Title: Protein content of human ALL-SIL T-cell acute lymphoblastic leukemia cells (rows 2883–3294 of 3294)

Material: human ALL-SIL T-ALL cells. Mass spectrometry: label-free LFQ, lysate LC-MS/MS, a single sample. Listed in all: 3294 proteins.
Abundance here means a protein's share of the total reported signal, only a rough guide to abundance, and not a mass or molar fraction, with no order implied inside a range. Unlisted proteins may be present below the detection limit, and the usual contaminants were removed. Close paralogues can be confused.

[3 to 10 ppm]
- A1BG, Alpha-1B-glycoprotein
- ABCB10, ATP-binding cassette sub-family B member 10, mitochondrial
- ABHD16A, Phosphatidylserine lipase ABHD16A
- ACBD6, Acyl-CoA-binding domain-containing protein 6
- ACSL1, Long-chain-fatty-acid--CoA ligase 1
- ACY3, N-acyl-aromatic-L-amino acid amidohydrolase (carboxylate-forming)
- AFF1, AF4/FMR2 family member 1
- AFG2B, ATPase family gene 2 protein homolog B
- AKT1, RAC-alpha serine/threonine-protein kinase
- ALG1, Chitobiosyldiphosphodolichol beta-mannosyltransferase
- ANAPC5, Anaphase-promoting complex subunit 5
- ANKMY2, Ankyrin repeat and MYND domain-containing protein 2
- APLP2, Amyloid beta precursor like protein 2
- APOOL, MICOS complex subunit MIC27
- ARFIP2, Arfaptin-2
- ARHGAP35, Rho GTPase-activating protein 35
- ARID1B, AT-rich interactive domain-containing protein 1B
- ARID4B, AT-rich interactive domain-containing protein 4B
- ARIH2, E3 ubiquitin-protein ligase ARIH2
- ARK2N, Protein ARK2N
- ARL4C, ADP-ribosylation factor-like protein 4C
- ARMC8, Armadillo repeat-containing protein 8
- ATF7, Cyclic AMP-dependent transcription factor ATF-7
- BAK1, Bcl-2 homologous antagonist/killer
- BCL10, B-cell lymphoma/leukemia 10
- BCL2, Apoptosis regulator Bcl-2
- BCL2L13, Bcl-2-like protein 13
- BIRC6/MIEF2, Dual E2 ubiquitin-conjugating enzyme/E3 ubiquitin-protein ligase BIRC6
- BLOC1S5, Biogenesis of lysosome-related organelles complex 1 subunit 5
- BMS1, Ribosome biogenesis protein BMS1 homolog
- BORCS6, BLOC-1-related complex subunit 6
- BPTF, Nucleosome-remodeling factor subunit BPTF
- BRD7, Bromodomain-containing protein 7
- BRI3BP/ARHGEF17, BRI3-binding protein
- BRMS1, Breast cancer metastasis-suppressor 1
- BROX, BRO1 domain-containing protein BROX
- C5orf22, UPF0489 protein C5orf22
- CAMK4, Calcium/calmodulin-dependent protein kinase type IV
- CASP10, Caspase-10
- CASP4/CASP5, Caspase-4
- CBLL1, E3 ubiquitin-protein ligase Hakai
- CBX4, E3 SUMO-protein ligase CBX4
- CCDC9, Coiled-coil domain-containing protein 9
- CCND3/CCND2/CCND1, G1/S-specific cyclin-D3
- CD320, CD320 antigen
- CD44, CD44 antigen
- CD6, T-cell differentiation antigen CD6
- CDCA5, Sororin
- CDCA7L, Cell division cycle-associated 7-like protein
- CDK12, Cyclin-dependent kinase 12
- CDK4, Cyclin-dependent kinase 4
- CDK7/DCLK3, Cyclin-dependent kinase 7
- CDK9, Cyclin-dependent kinase 9
- CENPM, Centromere protein M
- CEP41, Centrosomal protein of 41 kDa
- CEP43, Centrosomal protein 43
- CERT1, Ceramide transfer protein
- CHUK, Inhibitor of nuclear factor kappa-B kinase subunit alpha
- CIB1, Calcium and integrin-binding protein 1
- CIZ1, Cip1-interacting zinc finger protein
- CKAP2, Cytoskeleton-associated protein 2
- CNPY4, Protein canopy homolog 4
- COG4, Conserved oligomeric Golgi complex subunit 4
- COMMD2, COMM domain-containing protein 2
- COQ8A, Atypical kinase COQ8A, mitochondrial
- CORO1B, Coronin-1B
- CREBBP, CREB-binding protein
- CRTAP, Cartilage-associated protein
- CWC22, Pre-mRNA-splicing factor CWC22 homolog
- CXorf38, Uncharacterized protein CXorf38
- CXXC1, CXXC-type zinc finger protein 1
- DCAF11, DDB1- and CUL4-associated factor 11
- DCAKD, Dephospho-CoA kinase domain-containing protein
- DCTN6, Dynactin subunit 6
- DDHD2, Triacylglycerol hydrolase DDHD2
- DDX10, Probable ATP-dependent RNA helicase DDX10
- DDX3Y, ATP-dependent RNA helicase DDX3Y
- DHRS4/DHRS4L1, Dehydrogenase/reductase SDR family member 4
- DLGAP4, Disks large-associated protein 4
- DNAJC10, DnaJ homolog subfamily C member 10
- DNMT3A, DNA (cytosine-5)-methyltransferase 3A
- DOCK5, Dedicator of cytokinesis protein 5
- DRG2, Developmentally-regulated GTP-binding protein 2
- DSCC1, Sister chromatid cohesion protein DCC1
- EARS2, Nondiscriminating glutamyl-tRNA synthetase EARS2, mitochondrial
- ECE1, Endothelin-converting enzyme 1
- EEF1AKMT2, EEF1A lysine methyltransferase 2
- EFR3A, Protein EFR3 homolog A
- EIF2D, Eukaryotic translation initiation factor 2D
- EIF4ENIF1, Eukaryotic translation initiation factor 4E transporter
- ELP6, Elongator complex protein 6
- EMC4, ER membrane protein complex subunit 4
- ENDOG, Endonuclease G, mitochondrial
- EPM2AIP1, EPM2A-interacting protein 1
- ERLEC1, Endoplasmic reticulum lectin 1
- ESCO2, N-acetyltransferase ESCO2
- ETNK1, Ethanolamine kinase 1
- EXOC3, Exocyst complex component 3
- EXOC6, Exocyst complex component 6
- EXOC8, Exocyst complex component 8
- EYA3, Protein phosphatase EYA3
- FAF2, FAS-associated factor 2
- FAM32A, Protein FAM32A
- FASTKD5, FAST kinase domain-containing protein 5, mitochondrial
- FLOT2, Flotillin-2
- FNBP4, Formin-binding protein 4
- FOCAD, Focadhesin
- FOXP4, Forkhead box protein P4
- FPGS, Folylpolyglutamate synthase, mitochondrial
- FTSJ1, tRNA (cytidine(32)/guanosine(34)-2'-O)-methyltransferase
- GADD45GIP1, Large ribosomal subunit protein mL64
- GALE, UDP-glucose 4-epimerase
- GCAT, 2-amino-3-ketobutyrate coenzyme A ligase, mitochondrial
- GIMAP1, GTPase IMAP family member 1
- GM2A, Ganglioside GM2 activator
- GNS, N-acetylglucosamine-6-sulfatase
- GOLGA2, Golgin subfamily A member 2
- GOLT1B, Vesicle transport protein GOT1B
- GOSR2, Golgi SNAP receptor complex member 2
- GTF2A2, Transcription initiation factor IIA subunit 2
- GTPBP10, GTP-binding protein 10
- GTPBP4, GTP-binding protein 4
- GXYLT2, Glucoside xylosyltransferase 2
- HAUS4, HAUS augmin-like complex subunit 4
- HCCS, Holocytochrome c-type synthase
- HK2/HK3/HKDC1, Hexokinase-2
- HS2ST1, Heparan sulfate 2-O-sulfotransferase 1
- HSDL1, Inactive hydroxysteroid dehydrogenase-like protein 1
- IFI35, Interferon-induced 35 kDa protein
- IGF1R, Insulin-like growth factor 1 receptor
- INPP5B, Type II inositol 1,4,5-trisphosphate 5-phosphatase
- INPP5K, Inositol polyphosphate 5-phosphatase K
- INPPL1, Phosphatidylinositol 3,4,5-trisphosphate 5-phosphatase 2
- INTS11, Integrator complex subunit 11
- IRF2BPL, Probable E3 ubiquitin-protein ligase IRF2BPL
- ITPK1, Inositol-tetrakisphosphate 1-kinase
- JADE3, Protein Jade-3
- JPH1, Junctophilin-1
- KCTD9, BTB/POZ domain-containing protein KCTD9
- KIAA1143, Uncharacterized protein KIAA1143
- KIAA2013, Uncharacterized protein KIAA2013
- KLC4, Kinesin light chain 4
- LDAH, Lipid droplet-associated hydrolase
- LENG8, Leukocyte receptor cluster member 8
- LIN54, Protein lin-54 homolog
- LIN7C/LIN7A/LIN7B, Protein lin-7 homolog C
- LRCH1, Leucine-rich repeat and calponin homology domain-containing protein 1
- LRCH3, DISP complex protein LRCH3
- LRRFIP2, Leucine-rich repeat flightless-interacting protein 2
- LSG1, Large subunit GTPase 1 homolog
- LUZP1, Leucine zipper protein 1
- MAD2L2, Mitotic spindle assembly checkpoint protein MAD2B
- MARK2, Serine/threonine-protein kinase MARK2
- MARS2, Methionine--tRNA ligase, mitochondrial
- MAU2, MAU2 chromatid cohesion factor homolog
- MBOAT2, Membrane-bound glycerophospholipid O-acyltransferase 2
- MCU, Calcium uniporter protein, mitochondrial
- MDP1, Magnesium-dependent phosphatase 1
- MECP2, Methyl-CpG-binding protein 2
- MED1, Mediator of RNA polymerase II transcription subunit 1
- MED14, Mediator of RNA polymerase II transcription subunit 14
- MED17, Mediator of RNA polymerase II transcription subunit 17
- MED23, Mediator of RNA polymerase II transcription subunit 23
- MED29, Mediator of RNA polymerase II transcription subunit 29
- METTL13, eEF1A lysine and N-terminal methyltransferase
- MFN2, Mitofusin-2
- MGA, MAX gene-associated protein
- MIA3, Transport and Golgi organization protein 1 homolog
- MIOS, GATOR2 complex protein MIOS
- MMS22L, Protein MMS22-like
- MOB2, MOB kinase activator 2
- MON2, Protein MON2 homolog
- MPG, DNA-3-methyladenine glycosylase
- MRC2, C-type mannose receptor 2
- MRM3, rRNA methyltransferase 3, mitochondrial
- MRPL17, Large ribosomal subunit protein bL17m
- MRPL21, Large ribosomal subunit protein bL21m
- MRPL28, Large ribosomal subunit protein bL28m
- MRPL35, Large ribosomal subunit protein bL35m
- MRPL44, Large ribosomal subunit protein mL44
- MRPL55, Large ribosomal subunit protein mL55
- MRPS18A, Large ribosomal subunit protein mL66
- MSRB2, Methionine-R-sulfoxide reductase B2, mitochondrial
- MTFR1L, Mitochondrial fission regulator 1-like
- MTMR6, Phosphatidylinositol-3,5-bisphosphate 3-phosphatase MTMR6
- MTR, Methionine synthase
- NABP2/NABP1, SOSS complex subunit B1
- NBAS, NBAS subunit of NRZ tethering complex
- NCALD, Neurocalcin-delta
- NCOA2, Nuclear receptor coactivator 2
- NCOR2, Nuclear receptor corepressor 2
- NFKBIB, NF-kappa-B inhibitor beta
- NHLRC2, NHL repeat-containing protein 2
- NKAPD1, Uncharacterized protein NKAPD1
- NME4, Nucleoside diphosphate kinase, mitochondrial
- NOP53, Ribosome biogenesis protein NOP53
- NSD3, Histone-lysine N-methyltransferase NSD3
- NSL1, Kinetochore-associated protein NSL1 homolog
- NSMAF, Protein FAN
- NSMCE4A/EID3, Non-structural maintenance of chromosomes element 4 homolog A
- NSUN5/NSUN5P2/NSUN5P1, 28S rRNA (cytosine-C(5))-methyltransferase
- NUB1, NEDD8 ultimate buster 1
- NVL, Nuclear valosin-containing protein-like
- OCC1, Overexpressed in colon carcinoma 1 protein
- ORC3, Origin recognition complex subunit 3
- ORMDL3/ORMDL1, ORM1-like protein 3
- OTUD4, OTU domain-containing protein 4
- OTUD6B, Deubiquitinase OTUD6B
- PARP12, Protein mono-ADP-ribosyltransferase PARP12
- PARP14, Protein mono-ADP-ribosyltransferase PARP14
- PATZ1, POZ-, AT hook-, and zinc finger-containing protein 1
- PCCA, Propionyl-CoA carboxylase alpha chain, mitochondrial
- PCF11, Pre-mRNA cleavage complex 2 protein Pcf11
- PCGF6, Polycomb group RING finger protein 6
- PCIF1, mRNA (2'-O-methyladenosine-N(6)-)-methyltransferase
- PDCD11, Protein RRP5 homolog
- PDCL, Phosducin-like protein
- PEX11B, Peroxisomal membrane protein 11B
- PHF3, PHD finger protein 3
- PHIP, PH-interacting protein
- PIGK, GPI-anchor transamidase
- PINX1/SOX7, PIN2/TERF1-interacting telomerase inhibitor 1
- PLEKHF2, Pleckstrin homology domain-containing family F member 2
- PLXND1, Plexin-D1
- PNISR, Arginine/serine-rich protein PNISR
- POLR1B, DNA-directed RNA polymerase I subunit RPA2
- POLR1H, DNA-directed RNA polymerase I subunit RPA12
- POLR3D, DNA-directed RNA polymerase III subunit RPC4
- POR, NADPH--cytochrome P450 reductase
- PPFIA1, Liprin-alpha-1
- PPP4R3B, Serine/threonine-protein phosphatase 4 regulatory subunit 3B
- PRKAB1, 5'-AMP-activated protein kinase subunit beta-1
- PRPF39, Pre-mRNA-processing factor 39
- PSD4, PH and SEC7 domain-containing protein 4
- PTGR3, Prostaglandin reductase 3
- PTPRA, Receptor-type tyrosine-protein phosphatase alpha
- PTPRJ, Receptor-type tyrosine-protein phosphatase eta
- PTTG1IP, Pituitary tumor-transforming gene 1 protein-interacting protein
- RAB22A/RAB31, Ras-related protein Rab-22A
- RABEP2, Rab GTPase-binding effector protein 2
- RASSF5, Ras association domain-containing protein 5
- RBM19, Probable RNA-binding protein 19
- RFX5, DNA-binding protein RFX5
- RFXAP, Regulatory factor X-associated protein
- RIPOR2, Rho family-interacting cell polarization regulator 2
- RLIG1, RNA ligase 1
- RMDN1, Regulator of microtubule dynamics protein 1
- ROCK1, Rho-associated protein kinase 1
- RPTOR, Regulatory-associated protein of mTOR
- RRAGC/RRAGD, Ras-related GTP-binding protein C
- RRP7A/RRP7BP, Ribosomal RNA-processing protein 7 homolog A
- RSRC1, Serine/Arginine-related protein 53
- RWDD4, RWD domain-containing protein 4
- SAAL1, Protein SAAL1
- SARAF, Store-operated calcium entry-associated regulatory factor
- SCAF1, Splicing factor, arginine/serine-rich 19
- SDHC, Succinate dehydrogenase cytochrome b560 subunit, mitochondrial
- SEL1L, Protein sel-1 homolog 1
- SETMAR, Histone-lysine N-methyltransferase SETMAR
- SH3TC1, SH3 domain and tetratricopeptide repeat-containing protein 1
- SHC1/SHC2, SHC-transforming protein 1
- SHOC2, Leucine-rich repeat protein SHOC-2
- SHQ1, Protein SHQ1 homolog
- SIGIRR, Single Ig IL-1-related receptor
- SIRT2, NAD-dependent protein deacetylase sirtuin-2
- SKA3, Spindle and kinetochore-associated protein 3
- SLAIN2, SLAIN motif-containing protein 2
- SLC25A46, Mitochondrial outer membrane protein SLC25A46
- SMAP2, Stromal membrane-associated protein 2
- SMC6, Structural maintenance of chromosomes protein 6
- SMPD4, Sphingomyelin phosphodiesterase 4
- SNIP1, Smad nuclear-interacting protein 1
- SNTB2, Beta-2-syntrophin
- SNUPN, Snurportin-1
- SNX15, Sorting nexin-15
- SOCS2, Suppressor of cytokine signaling 2
- SP100/SP140L, Nuclear autoantigen Sp-100
- SP3, Transcription factor Sp3
- SQLE, Squalene monooxygenase
- SRPRA, Signal recognition particle receptor subunit alpha
- STAG1, Cohesin subunit SA-1
- STAT2, Signal transducer and activator of transcription 2
- STRIP1/STRIP2, Striatin-interacting protein 1
- STX5, Syntaxin-5
- STX8, Syntaxin-8
- SUGP1, SURP and G-patch domain-containing protein 1
- SURF2, Surfeit locus protein 2
- TACC1, Transforming acidic coiled-coil-containing protein 1
- TAF6, Transcription initiation factor TFIID subunit 6
- TAF7, Transcription initiation factor TFIID subunit 7
- TAP2, Antigen peptide transporter 2
- TASOR, Protein TASOR
- TBC1D1, TBC1 domain family member 1
- TBC1D10B, TBC1 domain family member 10B
- TBL1X/TBL1Y, F-box-like/WD repeat-containing protein TBL1X
- TEX10, Testis-expressed protein 10
- TFIP11, Tuftelin-interacting protein 11
- THAP11, THAP domain-containing protein 11
- THEM6, Protein THEM6
- TLK1, Serine/threonine-protein kinase tousled-like 1
- TLK2, Serine/threonine-protein kinase tousled-like 2
- TMED3, Transmembrane emp24 domain-containing protein 3
- TMEM50A, Transmembrane protein 50A
- TNKS1BP1, 182 kDa tankyrase-1-binding protein
- TNRC6B, Trinucleotide repeat-containing gene 6B protein
- TOP3A, DNA topoisomerase 3-alpha
- TOPBP1, DNA topoisomerase 2-binding protein 1
- TOR1AIP2, Torsin-1A-interacting protein 2
- TRIAP1, TP53-regulated inhibitor of apoptosis 1
- TRIM26, Tripartite motif-containing protein 26
- TRPV2, Transient receptor potential cation channel subfamily V member 2
- TSPAN14, Tetraspanin-14
- TSSC4, U5 small nuclear ribonucleoprotein TSSC4
- TTC33, Tetratricopeptide repeat protein 33
- TTC5, Tetratricopeptide repeat protein 5
- TTF2, Transcription termination factor 2
- TTI1, TELO2-interacting protein 1 homolog
- TTI2, TELO2-interacting protein 2
- TUT1, Speckle targeted PIP5K1A-regulated poly(A) polymerase
- UBE2H, Ubiquitin-conjugating enzyme E2 H
- UBE2Q1, Ubiquitin-conjugating enzyme E2 Q1
- UBE4A, Ubiquitin conjugation factor E4 A
- UBE4B, Ubiquitin conjugation factor E4 B
- UPF3B, Regulator of nonsense transcripts 3B
- USF1, Upstream stimulatory factor 1
- USP22/USP27X/USP51, Ubiquitin carboxyl-terminal hydrolase 22
- USP36, Ubiquitin carboxyl-terminal hydrolase 36
- USP4, Ubiquitin carboxyl-terminal hydrolase 4
- UTP14A/UTP14C, U3 small nucleolar RNA-associated protein 14 homolog A
- UXT, Protein UXT
- VAC14, Protein VAC14 homolog
- VPS26C, Vacuolar protein sorting-associated protein 26C
- VPS37A, Vacuolar protein sorting-associated protein 37A
- VPS39, Vam6/Vps39-like protein
- VTI1A, Vesicle transport through interaction with t-SNAREs homolog 1A
- WASF1, Actin-binding protein WASF1
- WASH3P/WASH2P/WASHC1/…, Putative WAS protein family homolog 3
- WDR44, WD repeat-containing protein 44
- WDR62, WD repeat-containing protein 62
- WDR83, WD repeat domain-containing protein 83
- WEE1, Wee1-like protein kinase
- YEATS4, YEATS domain-containing protein 4
- YPEL5, Protein yippee-like 5
- ZC3H7B, Zinc finger CCCH domain-containing protein 7B
- ZC3H8, Zinc finger CCCH domain-containing protein 8
- ZFAND5, AN1-type zinc finger protein 5
- ZFAND6, AN1-type zinc finger protein 6
- ZFHX3/ZFHX4, Zinc finger homeobox protein 3
- ZFP36L2, mRNA decay activator protein ZFP36L2
- ZFP91, E3 ubiquitin-protein ligase ZFP91
- ZFYVE19, Abscission/NoCut checkpoint regulator
- ZHX2, Zinc fingers and homeoboxes protein 2
- ZNF143/ZNF76, Zinc finger protein 143
- ZNF217/ZNF516/ZNF536, Zinc finger protein 217
- ZNF280C/ZNF280D/ZNF280B, Zinc finger protein 280C
- ZNF451, E3 SUMO-protein ligase ZNF451
- ZNF512, Zinc finger protein 512
- ZNF609, Zinc finger protein 609

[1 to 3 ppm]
- AEBP2, Zinc finger protein AEBP2
- ARMCX3, Armadillo repeat-containing X-linked protein 3
- B3GAT3, Galactosylgalactosylxylosylprotein 3-beta-glucuronosyltransferase 3
- BECN1, Beclin-1
- BRPF3, Bromodomain and PHD finger-containing protein 3
- C1orf52, UPF0690 protein C1orf52
- CASC3, Protein CASC3
- CDKN2D, Cyclin-dependent kinase 4 inhibitor D
- CEP128, Centrosomal protein of 128 kDa
- CEP78, Centrosomal protein of 78 kDa
- CRIPT, Cysteine-rich PDZ-binding protein
- DIS3L, DIS3-like exonuclease 1
- ECD, Protein ecdysoneless homolog
- F8A1, 40-kDa huntingtin-associated protein
- FCHO1, F-BAR domain only protein 1
- GBP4, Guanylate-binding protein 4
- HOMER1, Homer protein homolog 1
- HTRA2, Serine protease HTRA2, mitochondrial
- ITK, Tyrosine-protein kinase ITK/TSK
- LRRC14, Leucine-rich repeat-containing protein 14
- LRRC41, Leucine-rich repeat-containing protein 41
- MAPK8/MAPK9/MAPK10, Mitogen-activated protein kinase 8
- MARCHF5, E3 ubiquitin-protein ligase MARCHF5
- MBNL3, Muscleblind-like protein 3
- MECR, Enoyl-[acyl-carrier-protein] reductase, mitochondrial
- Mgu, Uroporphyrinogen-III synthase
- MRTFB, Myocardin-related transcription factor B
- MT2A/MT1M/MT1X/…, Metallothionein-2
- MYB, Transcriptional activator Myb
- NCK2, Cytoplasmic protein NCK2
- NFRKB, Nuclear factor related to kappa-B-binding protein
- PDLIM5, PDZ and LIM domain protein 5
- PGS1, CDP-diacylglycerol--glycerol-3-phosphate 3-phosphatidyltransferase, mitochondrial
- PIK3R2, Phosphatidylinositol 3-kinase regulatory subunit beta
- PSMC3IP, Homologous-pairing protein 2 homolog
- RNF34, E3 ubiquitin-protein ligase RNF34
- SDR39U1, Epimerase family protein SDR39U1
- SETD2, Histone-lysine N-methyltransferase SETD2
- SMYD2, N-lysine methyltransferase SMYD2
- SUN1, SUN domain-containing protein 1
- TAB2, TGF-beta-activated kinase 1 and MAP3K7-binding protein 2
- TBC1D2B, TBC1 domain family member 2B
- TRAPPC6A, Trafficking protein particle complex subunit 6A
- TTYH3, Protein tweety homolog 3
- ZHX1, Zinc fingers and homeoboxes protein 1
- ZKSCAN1, Zinc finger protein with KRAB and SCAN domains 1
- ZNF146, Zinc finger protein OZF
- ZNF316, Zinc finger protein 316
- ZNF318, Zinc finger protein 318
- ZNF592, Zinc finger protein 592

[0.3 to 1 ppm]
- BRIP1, Fanconi anemia group J protein
- IRS2, Insulin receptor substrate 2
- MRM2, rRNA methyltransferase 2, mitochondrial
- ZNF595, Zinc finger protein 595